**PAM16 Presequence translocase associated motor 16, Gallus gallus**

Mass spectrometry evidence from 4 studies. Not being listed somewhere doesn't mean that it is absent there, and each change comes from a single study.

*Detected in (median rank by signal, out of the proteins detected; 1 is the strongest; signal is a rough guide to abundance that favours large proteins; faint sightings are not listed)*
- DT40 cells | rank 1800 of 5100 (2 studies, 1400 to 2200)
- liver | rank 2500 of 5300 (1 study)
- brain | rank 2900 of 6300 (1 study)